mRNA decay activator protein ZFP36 (ZFP36) in Homo sapiens [P26651]

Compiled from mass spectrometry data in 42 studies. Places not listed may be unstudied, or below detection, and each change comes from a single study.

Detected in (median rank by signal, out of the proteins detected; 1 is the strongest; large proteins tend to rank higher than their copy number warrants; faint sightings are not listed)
* monocytes: no. 2000 of 3900 (1 study)
* articular chondrocytes: no. 2800 of 7200 (1 study)
* iPSC-derived macrophages: no. 3600 of 5300 (1 study)
* HCT116 cells: no. 4400 of 7400 (1 study)
* THP-1 macrophages: no. 4800 of 7100 (1 study)
* PANC-1 cells: no. 5300 of 7800 (1 study)

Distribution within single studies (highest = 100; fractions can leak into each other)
* autonomic ganglia cancer cell lines 100, pancreas cancer cell lines 86, haematopoietic and lymphoid cancer cell lines 67, upper aerodigestive tract cancer cell lines 46, down to central nervous system cancer cell lines 28
* BT-20 cells 100, HCC1419 cells 83, HCC1143 cells 67, MCF7 cells 67, down to MDA-MB-157 cells 43

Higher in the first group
* human 22Rv1 prostate cancer cells; PeS-9 (4 µM, 48 h) vs DMSO vehicle: quantified only in PeS-9 48 h (n=3)
* human A549 lung epithelial cells carrying an ISG15-promoter Renilla reporter (AIR cells); IFN-beta deltaS13 10x vs mock: 1.7x (n=3)
* primary B cells isolated from human peripheral blood and cultured; EBV infection (2 days) vs uninfected: 2.4x (n=3)
* primary normal human bronchial epithelial cells (NHBE) grown in culture; SARS-CoV-2 infection vs mock, both vehicle-treated: quantified only in SARS-CoV-2 vehicle (n=6)
* laser-microdissected epithelial cells from human fallopian tube lesions and high-grade serous carcinoma; STIL vs FOXJ1-negative epithelium: 2.7x (n=8)
* subcellular fractions of human fibroblast cells; Sendai virus infection vs uninfected: 1.5x (n=3)
* human fibroblast cells; Sendai virus (4 h) vs uninfected: 1.6x (n=2)
* human fibroblast cells; Sendai virus (6 h) vs uninfected: 2.5x (n=2)
* human fibroblast cells; Sendai virus (8 h) vs uninfected: 2.4x (n=2)
* human HCT116 cells with auxin-inducible degron-tagged UPF1; auxin-induced UPF1 depletion (6 h) vs DMSO: 1.9x (n=4)
* human HCT116 cells with auxin-inducible degron-tagged UPF1; auxin-induced UPF1 depletion (12 h) vs DMSO: 2.1x (n=3)
* human HCT116 cells with auxin-inducible degron-tagged UPF1; auxin-induced UPF1 depletion (15 h) vs DMSO: 3.1x (n=5)
* human HCT116 cells with auxin-inducible degron-tagged UPF1; auxin-induced UPF1 depletion (18 h) vs DMSO: 2.6x (n=5)
* human HCT116 cells with auxin-inducible degron-tagged UPF1; auxin-induced UPF1 depletion (24 h) vs DMSO: 3.2x (n=4)
* human HepG2 hepatoma cells; acetaminophen plus interleukin-6 vs interleukin-6 alone: quantified only in IL-6 + APAP (n=3)
* human HT-1080 fibrosarcoma cells; elesclomol with CuCl2 vs vehicle (DMSO): 7.6x (n=3)
* human HT-1080 fibrosarcoma cells; RSL3 vs vehicle (DMSO): 1.8x (n=3)
* human HT29 colorectal cancer cells; PHD2 and GSTP1 double knockout vs control: 2.3x (n=3)
* human IMR90 lung fibroblasts; 8 uM Bortezomib (4 h) vs untreated, senescent cells: 2.8x (n=4)
* human iPSC-derived macrophages (KOLF2 line) differentiated in culture; LPS (6 h) vs unstimulated: 3x (n=3)
* human Ff-I01 iPSCs differentiated into hepatocyte-like cells in 2D culture; day 4 of differentiation vs day 0 iPSCs: 3x (n=2)
* human Ff-I01 iPSCs differentiated into hepatocyte-like cells in 2D culture; day 7 of differentiation vs day 0 iPSCs: 2.7x (n=3)
* human Ff-I01 iPSCs differentiated into hepatocyte-like cells in 2D culture; day 9 of differentiation vs day 0 iPSCs: 2.8x (n=3)
* human Ff-I01 iPSCs differentiated into hepatocyte-like cells in 2D culture; day 11 of differentiation vs day 0 iPSCs: 3.7x (n=3); this study has 3 more such comparisons
* human LNCaP cells; compound T (48 h) vs DMSO: 2.2x (n=3)
* human MCF-7 breast cancer cells; FGF2 (24 h) vs control: quantified only in FGF2 24 h (n=3)
* human monocyte-derived dendritic cells differentiated in culture from blood monocytes; LPS (1 h) vs untreated: 6.4x (n=5)
* human monocyte-derived dendritic cells differentiated in culture from blood monocytes; LPS (4 h) vs untreated: 5.8x (n=5)
* human OPM2 multiple myeloma cells; 3 nM carfilzomib (16 h) vs DMSO: 1.4x (n=3)
* human PC3 cells; compound T (48 h) vs DMSO: quantified only in PC3 T (n=3)
* human SNU-C5 colorectal cancer cells; EPEC-1 TirAA infection (2 h) vs uninfected: 4.6x (n=2)
* PMA-differentiated human THP-1 macrophages; heat-inactivated MVA (12 h) vs mock-infected (12 h): 1.9x (n=2)
* human U251 glioblastoma cells under continuous temozolomide treatment; temozolomide for 6 days vs untreated: quantified only in Day 6 (n=5)
* human U251 glioblastoma cells under continuous temozolomide treatment; temozolomide for 10 days vs untreated: quantified only in Day 10 (n=5)

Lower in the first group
* human HCT116 cells; indisulam (24 h) vs DMSO: 2.4x (n=6)
* human PANC-1 pancreatic cancer cells; PRLX-93936 (500 nM, 10 h) vs DMSO: 1.9x (n=3)
* PMA-differentiated human THP-1 macrophages; MVA infection (4 h) vs mock-infected (4 h): 2.3x (n=2)
* PMA-differentiated human THP-1 macrophages; MVA infection (12 h) vs mock-infected (12 h): 4x (n=2)
* PMA-differentiated human THP-1 macrophages; MVA infection with cytosine arabinoside (12 h) vs mock-infected (12 h): 3.3x (n=2)

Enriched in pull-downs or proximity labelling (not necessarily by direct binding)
* lncRNA RAP-MS pull-downs from human foreskin fibroblasts lytically infected with HCMV Toledo; RNA1.2 sense probe vs antisense probe: quantified only in RNA1.2 sense (n=2)
* lncRNA RAP-MS pull-downs from human foreskin fibroblasts lytically infected with HCMV Toledo; RNA4.9 sense probe vs antisense probe: quantified only in RNA4.9 sense (n=2)
* streptavidin pull-downs from human cells with doxycycline-induced NRAS Q61R expression after 14 days of senescence induction; 673A-MA probe pull-down vs DMSO no-probe control: quantified only in 673A-MA probe (n=4)

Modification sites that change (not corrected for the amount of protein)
* S113 phosphorylation (P26651): human retinal pigment epithelial cells; okadaic acid vs untreated: 5.5x higher (n=3)
* S186 phosphorylation (P26651): human cardiac myocytes (HCM) in culture; 10% serum (10 min) vs untreated: 1.8x higher (n=4)
* S186 phosphorylation (P26651): human DLD-1 cells; 10% serum (10 min) vs untreated: 2.4x higher (n=4)
* S186 phosphorylation (P26651): FACS-sorted erythroid cells from in vitro differentiation of human CD34+ hematopoietic stem and progenitor cells; orthochromatic stage vs polychromatophilic stage: 7.1x higher (n=4)
* S186 phosphorylation (P26651): human ML-1 cells; 10% serum (10 min) vs untreated: 2.8x higher (n=4)
* S186 phosphorylation (P26651): human OVCAR5 ovarian cancer cells; cisplatin for 24 h vs untreated, V5-CT45 cells: quantified only in CT45 untreated (n=4)
* S186 phosphorylation (P26651): human retinal pigment epithelial cells; okadaic acid vs untreated: 4.4x higher (n=3)
* S186 phosphorylation (P26651): human RPE1 epithelial cells; DYRK1B-SFB overexpression (doxycycline, 36 h) vs DYRK1B control line: 1.6x higher (n=2)
* S186 phosphorylation (P26651): differentiated human SGBS adipocytes at day 12 vs human SGBS preadipocytes; differentiated adipocytes (solvent) vs preadipocytes: quantified only in preadipocytes (n=4)
* S186 phosphorylation (P26651): CMAS knockout THP-1 macrophages stimulated with LPS; lipid-tethered Siglec-9 glycopolypeptide vs vehicle, both with LPS for 5 min: 1.6x higher (n=3)
* S192 phosphorylation (M0QY76): human RC-K8 lymphoma cell clones; ZNF217 knockout vs wild type: 1.8x higher (n=4)
* S323 phosphorylation (P26651): human BL-2 Burkitt lymphoma cells; 30 min anti-IgM stimulation vs unstimulated, both with DMSO solvent: 2x higher (n=2)
* S323 phosphorylation (P26651): human retinal pigment epithelial cells; okadaic acid vs untreated: 2.5x higher (n=3)
* S323 phosphorylation (P26651): CMAS knockout THP-1 macrophages stimulated with LPS; lipid-tethered Siglec-9 glycopolypeptide vs vehicle, both with LPS for 5 min: 1.4x higher (n=3)
* S60 phosphorylation (P26651): human BL-2 Burkitt lymphoma cells; 30 min anti-IgM stimulation vs unstimulated, both with DMSO solvent: 2.7x higher (n=2)
* S60 phosphorylation (P26651): FACS-sorted erythroid cells from in vitro differentiation of human CD34+ hematopoietic stem and progenitor cells; orthochromatic stage vs polychromatophilic stage: 4.3x higher (n=4)
* S60 phosphorylation (P26651): human liver cancer cells; PIM3 overexpression vs control: 1.8x lower (n=3)
* S60 phosphorylation (P26651): human SW-480 colorectal adenocarcinoma cells; LB-100 (4 µM, 12 h) vs untreated: quantified only in LB-100 (n=4)
* S60 phosphorylation (P26651): CMAS knockout THP-1 macrophages stimulated with LPS; lipid-tethered Siglec-9 glycopolypeptide vs vehicle, both with LPS for 5 min: 4.9x higher (n=3)
* S66 phosphorylation (M0QY76): human skin-derived mast cells cultured from skin; SCF (30 min) vs untreated: quantified only in SCF 30 min (n=3)
* S66 phosphorylation (M0QY76): human skin-derived mast cells cultured from foreskin tissue; SCF (30 min) vs untreated: quantified only in SCF 30 min (n=3)
* S88 phosphorylation (P26651): human BL-2 Burkitt lymphoma cells; 30 min anti-IgM stimulation vs unstimulated, both with DMSO solvent: 1.6x higher (n=2)
* S93 phosphorylation (P26651): human BL-2 Burkitt lymphoma cells; 30 min anti-IgM stimulation vs unstimulated, both with DMSO solvent: 1.4x higher (n=2)
* S93 phosphorylation (P26651): human DLD-1 cells; 10% serum (10 min) vs untreated: 4.3x higher (n=4)
* S96 phosphorylation (M0QY76): human skin-derived mast cells cultured from skin; SCF (30 min) vs untreated: quantified only in SCF 30 min (n=3)
* S96 phosphorylation (M0QY76): human skin-derived mast cells cultured from foreskin tissue; SCF (30 min) vs untreated: quantified only in SCF 30 min (n=3)